## Staphylococcus aureus Probable cell division protein WhiA (whiA) [Q2G037]

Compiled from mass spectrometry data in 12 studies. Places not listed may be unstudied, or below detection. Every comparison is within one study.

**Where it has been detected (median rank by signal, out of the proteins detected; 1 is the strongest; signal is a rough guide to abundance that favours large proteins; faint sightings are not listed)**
cultured cells — no. 900 of 1500 (10 studies, middle half 580 to 1100)

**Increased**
monensin-resistant mutant 3 vs susceptible parent strain — Staphylococcus aureus USA300 JE2 strains grown in Mueller-Hinton broth — 1.6× (n=2)
growth in milk vs growth on bovine serum — Staphylococcus aureus JE2 (MRSA) cultures grown on agar — 1.9× (n=5)

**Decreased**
6 µM L15 (5 h) vs DMSO — Staphylococcus aureus USA300 Lac (JE2) cells — 1.7× (n=4)